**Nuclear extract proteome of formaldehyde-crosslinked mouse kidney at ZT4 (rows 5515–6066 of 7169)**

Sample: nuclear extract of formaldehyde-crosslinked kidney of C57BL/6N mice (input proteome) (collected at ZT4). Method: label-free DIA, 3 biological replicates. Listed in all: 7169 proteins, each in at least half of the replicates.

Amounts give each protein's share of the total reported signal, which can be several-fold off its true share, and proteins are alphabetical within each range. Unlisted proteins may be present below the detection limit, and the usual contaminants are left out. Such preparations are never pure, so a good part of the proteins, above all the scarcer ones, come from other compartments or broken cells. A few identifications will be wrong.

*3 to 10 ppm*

| Gene | Protein id |
| --- | --- |
| 2310061I04Rik | B8JJ66 |
| Abca13 | Q5SSE9 |
| Abcc3 | B2RX12 |
| Abhd14a | Q922Q6 |
| Abhd16a | Q9Z1Q2 |
| Abi3 | Q8BYZ1 |
| Abi3bp | A0A338P6S8 |
| Abraxas1 | Q8BPZ8 |
| Adrm1 | Q9JKV1 |
| Aff4 | Q9ESC8 |
| Ago3 | Q8CJF9 |
| AI854703 | Q8BIN3 |
| Aida | Q8C4Q6 |
| Akap11 | E9Q777 |
| Aldh18a1 | Q9Z110 |
| Alg10b | Q3UGP8 |
| Amot | Q8VHG2 |
| Amy1 | P00687 |
| Anapc4 | Q91W96 |
| Ankrd26 | Q811D2 |
| Ankrd40 | Q5SUE8 |
| Ap5s1 | A2ANC6 |
| Apom | Q9Z1R3 |
| Aqr | Q8CFQ3 |
| Arhgap22 | Q8BL80 |
| Arhgef40 | Q3UPH7 |
| Arid4b | A2CG63 |
| Armc8 | Q9DBR3 |
| Asf1a | Q9CQE6 |
| Atf1 | P81269 |
| Atp7a | Q64430 |
| B4galt3 | Q91YY2 |
| Bad | Q61337 |
| Baz2a | Q91YE5 |
| Bcar3 | Q9QZK2 |
| Bcs1l | Q9CZP5 |
| Bicc1 | Q99MQ1 |
| Bicra | F8VPZ9 |
| Bloc1s1 | O55102 |
| Bltp3a | B2KF50 |
| Bptf | A2A654 |
| Brd9 | Q3UQU0 |
| C2 | P21180 |
| C8b | Q8BH35 |
| Ca14 | Q9WVT6 |
| Ca5a | P23589 |
| Cad | B2RQC6 |
| Camsap2 | Q8C1B1 |
| Carnmt1 | Q80UY1 |
| Casp7 | P97864 |
| Casp9 | Q8C3Q9 |
| Cbx7 | Q8VDS3 |
| Cby1 | Q9D1C2 |
| Ccdc141 | E9Q8Q6 |
| Ccdc174 | Q3U155 |
| Ccdc186 | Q8C9S4 |
| Ccn2 | P29268 |
| Cdc23 | Q8BGZ4 |
| Cdk5rap2 | Q8K389 |
| Cdk7 | Q03147 |
| Ceacam2 | Q925P2 |
| Cebpz | P53569 |
| Celf2 | Q9Z0H4 |
| Celsr2 | Q9R0M0 |
| Cep68 | Q8C0D9 |
| Cept1 | Q8BGS7 |
| Ces1 | Q8VCC2 |
| Ces2g | E9PV38 |
| Chd2 | E9PZM4 |
| Chd3 | B1AR17 |
| Chga | P26339 |
| Chia | Q91XA9 |
| Chkb | O55229 |
| Chmp2b | Q8BJF9 |
| Chuk | Q60680 |
| Cibar1 | Q8BP22 |
| Cic | Q924A2 |
| Clcnka | Q9WUB7 |
| Clstn1 | Q9EPL2 |
| Cluap1 | Q8R3P7 |
| Cnot4 | Q8BT14 |
| Col5a1 | O88207 |
| Col6a5 | A6H584 |
| Coq10a | A0A1W2P7G5 |
| Coro2b | Q8BH44 |
| Cox7a2l | Q61387 |
| Cpb2 | Q9JHH6 |
| Cpn1 | Q9JJN5 |
| Cpne2 | P59108 |
| Crb2 | Q80YA8 |
| Crebrf | Q8CDG5 |
| Crim1 | Q9JLL0 |
| Crybg3 | A0A338P6N4 |
| Ctss | O70370 |
| Cuedc2 | Q9CXX9 |
| Cuta | Q9CQ89 |
| Cwf19l2 | Q8BG79 |
| Cyba | Q61462 |
| Cyp11b1 | Q3TG86 |
| Cyp2a12 | P56593 |
| Cyp2j11 | Q3UNV2 |
| Cyth1 | Q9QX11 |
| Daam2 | Q80U19 |
| Dbr1 | Q923B1 |
| Dcaf6 | Q9DC22 |
| Dchs1 | E9PVD3 |
| Ddr1 | Q03146 |
| Ddx3y | Q62095 |
| Ddx47 | Q9CWX9 |
| Dennd4c | A6H8H2 |
| Dgcr8 | Q9EQM6 |
| Dgkz | Q80UP3 |
| Dhx35 | A2ACQ1 |
| Dhx8 | A2A4P0 |
| Dip2c | B7ZMZ7 |
| Dleu7 | Q8CHZ8 |
| Dnajc10 | Q9DC23 |
| Dnajc16 | Q80TN4 |
| Dnajc21 | E9Q8D0 |
| Dnajc22 | Q8CHS2 |
| Dnajc28 | Q8VCE1 |
| Dph5 | Q9CWQ0 |
| Dpy19l1 | A6X919 |
| Eef1a2 | P62631 |
| Eef2k | O08796 |
| Efemp2 | Q9WVJ9 |
| Efna1 | P52793 |
| Efnb1 | P52795 |
| Egln1 | Q91YE3 |
| Ehmt1 | Q5DW34 |
| Ehmt2 | Q9Z148 |
| Elac2 | Q80Y81 |
| Elmo1 | Q8BPU7 |
| Elp3 | Q9CZX0 |
| Elp5 | Q99L85 |
| Elp6 | Q8BK75 |
| Emcn | Q9R0H2 |
| Eml3 | Q8VC03 |
| Enpp2 | Q9R1E6 |
| Epn3 | Q91W69 |
| Ercc2 | O08811 |
| Erf | P70459 |
| Esrrg | P62509 |
| Etnppl | Q8BWU8 |
| Exd2 | Q8VEG4 |
| Exoc3l4 | Q6DIA2 |
| Exog | Q8C163 |
| F10 | O88947 |
| Fam193b | Q3U2K0 |
| Fam76b | Q80XP8 |
| Fam8a1 | Q3URQ4 |
| Fbln5 | Q9WVH9 |
| Fgd3 | O88842 |
| Fgfr3 | Q61851 |
| Fhod1 | Q6P9Q4 |
| Fkbp7 | O54998 |
| Fmnl2 | A2APV2 |
| Fmo4 | Q8VHG0 |
| Foxp1 | P58462 |
| Foxp4 | Q9DBY0 |
| Fpgs | P48760 |
| Fuca2 | Q99KR8 |
| Fundc2 | Q9D6K8 |
| Fut11 | Q8BHC9 |
| Fv4 | P11370 |
| Gabpb1 | Q00420 |
| Gbp2 | Q9Z0E6 |
| Gbp3 | Q61107 |
| Gemin5 | Q8BX17 |
| Gjb1 | P28230 |
| Gle1 | Q8R322 |
| Gnai1 | B2RSH2 |
| Gnao1 | P18872 |
| Gnl2 | Q99LH1 |
| Gnl3 | Q8CI11 |
| Gpam | Q61586 |
| Gpr107 | Q8BUV8 |
| Gprin3 | Q8BWS5 |
| Gpx7 | Q99LJ6 |
| Grtp1 | Q9D3N8 |
| Gtf2b | P62915 |
| Gtf2e1 | Q9D0D5 |
| Gtf2h5 | Q8K2X8 |
| Gys2 | Q8VCB3 |
| Hdac3 | O88895 |
| Heca | Q3V1N5 |
| Hgh1 | Q8C3I8 |
| Hmgxb4 | Q80Y32 |
| Hps6 | Q8BLY7 |
| Hs3st1 | O35310 |
| Hsd17b2 | P51658 |
| Ido2 | Q8R0V5 |
| Ifi35 | Q9D8C4 |
| Ifit2 | Q64112 |
| Ift81 | O35594 |
| Igfbp2 | P47877 |
| Igfbp6 | P47880 |
| Igsf11 | P0C673 |
| Inhca | Q9DBD0 |
| Inpp4a | Q9EPW0 |
| Ints4 | Q8CIM8 |
| Iqsec2 | Q5DU25 |
| Irak1 | Q62406 |
| Isyna1 | Q9JHU9 |
| Itpk1 | Q8BYN3 |
| Itpkb | B2RXC2 |
| Itpr3 | P70227 |
| Jmy | Q9QXM1 |
| Kat2b | Q9JHD1 |
| Kbtbd11 | Q8BNW9 |
| Kctd17 | E0CYQ0 |
| Kdm2a | P59997 |
| Klhl9 | Q6ZPT1 |
| Klk1 | P15947 |
| Lamtor2 | Q9JHS3 |
| Las1l | A2BE28 |
| Ldlrad3 | A2AR95 |
| Lmf1 | Q3U3R4 |
| Lpgat1 | Q91YX5 |
| Lpin1 | Q91ZP3 |
| Lrch1 | P62046 |
| Lrch3 | Q8BVU0 |
| Lrrc7 | Q80TE7 |
| Lrrk2 | Q5S006 |
| Lsg1 | Q3UM18 |
| Ltbp1 | Q8CG19 |
| Ltn1 | Q6A009 |
| Lzts2 | Q91YU6 |
| Mad2l1 | Q9Z1B5 |
| Maea | Q4VC33 |
| Maged1 | Q9QYH6 |
| Magi3 | Q9EQJ9 |
| Malsu1 | Q9CWV0 |
| Man1a2 | P39098 |
| Man2c1 | Q91W89 |
| Map3k4 | O08648 |
| Map4k3 | Q99JP0 |
| Mapk12 | O08911 |
| Mark3 | Q03141 |
| Maskbp3 | F6RUI8 |
| Masp1 | P98064 |
| Mast4 | Q811L6 |
| Matn4 | O89029 |
| Mcf2l | Q64096 |
| Mcm3 | P25206 |
| Mcm6 | P97311 |
| Mdc1 | Q5PSV9 |
| Mdm1 | Q9D067 |
| Mecom | P14404 |
| Med11 | Q9D8C6 |
| Med16 | Q6PGF3 |
| Med18 | Q9CZ82 |
| Med22 | Q62276 |
| Med23 | Q80YQ2 |
| Megf6 | Q80V70 |
| Mettl14 | Q3UIK4 |
| Mfap4 | Q9D1H9 |
| Mfsd4b5 | E9PYY6 |
| Mgat2 | Q921V5 |
| Mib2 | Q8R516 |
| Micu1 | Q8VCX5 |
| Mindy2 | Q6PDI6 |
| Mindy4 | Q3UQI9 |
| Mob2 | Q8VI63 |
| Mogat1 | Q91ZV4 |
| Mrm1 | Q99J25 |
| Msr1 | P30204 |
| Msto1 | Q2YDW2 |
| Mtfp1 | Q9CRB8 |
| Mthfd1l | Q3V3R1 |
| Mto1 | Q923Z3 |
| Mtpap | Q9D0D3 |
| Mtr | A6H5Y3 |
| Mtrf1 | Q8K126 |
| Mtss1 | Q8R1S4 |
| Mtx3 | D3YTP3 |
| Mup20 | Q5FW60 |
| Mvd | Q99JF5 |
| Myct1 | Q8R411 |
| N4bp2l2 | Q8JZS6 |
| Naa25 | Q8BWZ3 |
| Naa80 | Q9R123 |
| Naalad2 | Q9CZR2 |
| Nab1 | Q61122 |
| Nav2 | V9GXT3 |
| Ncald | Q91X97 |
| Ncstn | P57716 |
| Ndc1 | Q8VCB1 |
| Nf2 | P46662 |
| Nfkbib | Q60778 |
| Nfya | P23708 |
| Ngp | O08692 |
| Nifk | Q91VE6 |
| Nmt2 | O70311 |
| Noc2l | Q9WV70 |
| Nol6 | Q8R5K4 |
| Nol7 | Q9D7Z3 |
| Nol8 | Q3UHX0 |
| Nr2c2 | P49117 |
| Nsmce1 | Q9D720 |
| Nsmce3 | Q9CPR8 |
| Nt5dc1 | Q8C5P5 |
| Nt5m | Q8VCE6 |
| Ntaq1 | Q80WB5 |
| Nudt2 | P56380 |
| Numbl | O08919 |
| Ogfod2 | Q9CQ04 |
| Otud3 | B1AZ99 |
| Oxr1 | Q4KMM3 |
| P3h3 | Q8CG70 |
| Pald1 | P70261 |
| Pan3 | Q640Q5 |
| Parp9 | Q8CAS9 |
| Pars2 | Q8CFI5 |
| Pde7a | P70453 |
| Pde8a | O88502 |
| Pdpr | Q7TSQ8 |
| Pdss2 | Q33DR3 |
| Pdzd2 | E9Q1M1 |
| Peds1 | Q99LQ7 |
| Pepd | Q11136 |
| Pex10 | B1AUE5 |
| Pfkfb2 | P70265 |
| Pgap1 | Q3UUQ7 |
| Pglyrp2 | Q8VCS0 |
| Phactr1 | Q2M3X8 |
| Phf10 | Q9D8M7 |
| Phf6 | Q9D4J7 |
| Phkg2 | Q9DB30 |
| Pid1 | Q3UBG2 |
| Pik3cb | Q8BTI9 |
| Pip5k1c | O70161 |
| Pithd1 | Q8BWR2 |
| Pja2 | Q80U04 |
| Plcd3 | Q8K2J0 |
| Plcg2 | Q8CIH5 |
| Pmvk | Q9D1G2 |
| Pofut1 | Q91ZW2 |
| Pofut2 | Q8VHI3 |
| Pold2 | O35654 |
| Polg2 | Q9QZM2 |
| Polr3b | P59470 |
| Polrmt | Q8BKF1 |
| Pom121 | Q8K3Z9 |
| Pomp | Q9CQT5 |
| Ppil4 | Q9CXG3 |
| Ppp1r13b | Q62415 |
| Ppp2r5e | Q61151 |
| Prg2 | Q61878 |
| Prkce | P16054 |
| Prkd2 | Q8BZ03 |
| Prkn | Q9WVS6 |
| Prmt3 | Q922H1 |
| Prph | P15331 |
| Psat1 | Q99K85 |
| Psme4 | Q5SSW2 |
| Psmg1 | Q9JK23 |
| Pstk | Q8BP74 |
| Pstpip2 | Q99M15 |
| Ptcd1 | Q8C2E4 |
| Ptdss1 | Q99LH2 |
| Ptp4a1 | Q63739 |
| Ptpn21 | Q62136 |
| Ptprm | P28828 |
| Pus7 | Q91VU7 |
| Pxdn | Q3UQ28 |
| Pyhin1 | Q8BV49 |
| Qrich1 | Q3UA37 |
| Rab27b | Q99P58 |
| Rab2b | P59279 |
| Rab38 | Q8QZZ8 |
| Rab43 | Q8CG50 |
| Rab5a | Q9CQD1 |
| Rab6b | P61294 |
| Rap2a | Q80ZJ1 |
| Rasgrp2 | Q9QUG9 |
| Rassf7 | Q9DD19 |
| Rbfa | Q6P3B9 |
| Rbm12b2 | Q66JV4 |
| Rbm15b | Q6PHZ5 |
| Rffl | Q6ZQM0 |
| Rgl2 | Q61193 |
| Ric8a | Q3TIR3 |
| Rictor | Q6QI06 |
| Rin3 | P59729 |
| Rmc1 | Q8VC42 |
| Rnf123 | Q5XPI3 |
| Robo4 | Q8C310 |
| Ropn1l | Q9EQ00 |
| Rpa1 | Q8VEE4 |
| Rpf2 | Q9JJ80 |
| Rpia | P47968 |
| Rpl39 | P62892 |
| Rps6ka4 | Q9Z2B9 |
| Rps6kc1 | Q8BLK9 |
| Rrm1 | P07742 |
| Rrp15 | Q9CYX7 |
| Rsbn1l | D3Z0K6 |
| Rsrc2 | A2RTL5 |
| Rtn1 | Q8K0T0 |
| S100b | P50114 |
| Scg2 | Q03517 |
| Sclt1 | G5E861 |
| Scrn1 | Q9CZC8 |
| Scyl3 | Q9DBQ7 |
| Sdc3 | Q64519 |
| Sema3f | O88632 |
| Senp1 | P59110 |
| Senp3 | Q9EP97 |
| Senp8 | Q9D2Z4 |
| Serpina10 | Q8R121 |
| Sfr1 | Q8BP27 |
| Sh3bp5l | Q99LH9 |
| Sil1 | Q9EPK6 |
| Sipa1l3 | G3X9J0 |
| Skap2 | Q3UND0 |
| Slc22a8 | O88909 |
| Slc25a22 | Q9D6M3 |
| Slc25a24 | Q8BMD8 |
| Slc25a35 | Q5SWT3 |
| Slc26a1 | P58735 |
| Slc38a10 | Q5I012 |
| Slc39a10 | Q6P5F6 |
| Slc47a1 | Q8K0H1 |
| Slc4a10 | Q5DTL9 |
| Slc5a12 | Q49B93 |
| Slc6a18 | O88576 |
| Slc9a6 | A1L3P4 |
| Slco2a1 | Q9EPT5 |
| Slfn5 | Q8CBA2 |
| Smarcd3 | Q6P9Z1 |
| Smyd3 | Q9CWR2 |
| Snx30 | Q8CE50 |
| Snx33 | Q4VAA7 |
| Sox13 | Q04891 |
| Spag7 | Q7TNE3 |
| Spats2 | Q8K1N4 |
| Spg11 | Q3UHA3 |
| Spin1 | Q61142 |
| Spryd7 | Q3TFQ1 |
| Spty2d1 | Q68FG3 |
| Sra1 | Q80VJ2 |
| Src | P05480 |
| Stab1 | Q8R4Y4 |
| Stard13 | Q923Q2 |
| Stard8 | Q8K031 |
| Stard9 | Q80TF6 |
| Stat5a | P42230 |
| Stat5b | P42232 |
| Stau2 | Q8CJ67 |
| Stk26 | Q99JT2 |
| Stk38l | Q7TSE6 |
| Ston2 | Q8BZ60 |
| Suco | Q8C341 |
| Sult1b1 | Q9QWG7 |
| Surf2 | P09926 |
| Surf6 | P70279 |
| Suz12 | Q80U70 |
| Syn2 | Q64332 |
| Syne1 | Q6ZWR6 |
| Tap2 | P36371 |
| Tars3 | Q8BLY2 |
| Tasor | Q69ZR9 |
| Tasp1 | Q8R1G1 |
| Tbc1d4 | Q8BYJ6 |
| Tbcd | Q8BYA0 |
| Tbce | Q8CIV8 |
| Tbck | Q8BM85 |
| TCAIM | Q66JZ4 |
| Tcea3 | P23881 |
| Tcirg1 | Q9JHF5 |
| Tcp11l1 | Q8BTG3 |
| Tdrd6 | P61407 |
| Tecpr1 | Q80VP0 |
| Tex2 | Q6ZPJ0 |
| Tfb2m | Q3TL26 |
| Tfrc | Q62351 |
| Tgfbr1 | Q64729 |
| Tgfbr3 | O88393 |
| Thumpd3 | P97770 |
| Tle3 | Q08122 |
| Tlr3 | Q99MB1 |
| Tm2d2 | Q8R0I4 |
| Tmem106b | Q80X71 |
| Tmem209 | Q8BRG8 |
| Tmem259 | Q8CIV2 |
| Tmem41b | Q8K1A5 |
| Tmem51 | Q99LG1 |
| Tmem87a | Q8BXN9 |
| Tmod2 | Q9JKK7 |
| Tmppe | D3Z286 |
| Tmsb4x/Tmsb10 | P20065 |
| Tmx2 | Q9D710 |
| Tnrc6b | Q8BKI2 |
| Tpgs1 | Q99MS8 |
| Tpp2 | Q64514 |
| Traf6 | P70196 |
| Trak2 | Q6P9N8 |
| Trappc9 | Q3U0M1 |
| Trim12c | D3Z3L3 |
| Trim21 | Q62191 |
| Trim44 | Q9QXA7 |
| Trub1 | Q8C0D0 |
| Tspan8 | Q8R3G9 |
| Ttpa | Q8BWP5 |
| Ttpal | Q9D3D0 |
| Tulp3 | O88413 |
| Uba2 | Q9Z1F9 |
| Uba7 | Q9DBK7 |
| Ube2q1 | Q7TSS2 |
| Ube3c | Q80U95 |
| Ubr7 | Q8BU04 |
| Ubxn2a | Q99KJ0 |
| Unc119 | Q9Z2R6 |
| Unc45a | Q99KD5 |
| Upk1b | Q9Z2C6 |
| Uqcc4 | Q6RUT7 |
| Usp25 | P57080 |
| Usp3 | Q91W36 |
| Usp40 | Q8BWR4 |
| Usp8 | Q80U87 |
| Vhl | P40338 |
| Vps13d | B1ART1 |
| Vps37b | Q8R0J7 |
| Vps8 | Q0P5W1 |
| Wdr20 | Q3UWE6 |
| Wdr72 | D3YYM4 |
| Wdtc1 | Q80ZK9 |
| Wipf1 | Q8K1I7 |
| Wls | Q6DID7 |
| Wrnip1 | Q91XU0 |
| Wwc2 | Q6NXJ0 |
| Wwp1 | Q8BZZ3 |
| Xiap | Q60989 |
| Xpo4 | Q9ESJ0 |
| Xpr1 | Q9Z0U0 |
| Ybx2 | Q9Z2C8 |
| Yrdc | Q3U5F4 |
| Zbtb7b | Q64321 |
| Zc3h7b | F8VPP8 |
| Zfand3 | Q497H0 |
| Zfand6 | Q9DCH6 |
| Zfp362 | B1ASA5 |
| Zfp36l2 | P23949 |
| Zfp444 | Q3TDV8 |
| Zfp91 | Q62511 |
| Zfyve19 | Q9DAZ9 |
| Zfyve21 | Q8VCM3 |
| Zfyve9 | A2A8R0 |
| Zmynd8 | A2A483 |
| Znf280c | Q6P3Y5 |
| Znf318 | Q99PP2 |